Arginine repressor (argR) in Bacillus subtilis

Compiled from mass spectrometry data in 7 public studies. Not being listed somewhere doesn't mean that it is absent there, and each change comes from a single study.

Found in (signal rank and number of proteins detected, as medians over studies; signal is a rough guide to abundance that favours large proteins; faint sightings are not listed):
cultured cells; no. 970 of 1700 (5 studies, 760 to 1000)
spores; no. 910 of 1300 (1 study)
pellicle biofilm; no. 1600 of 2500 (1 study)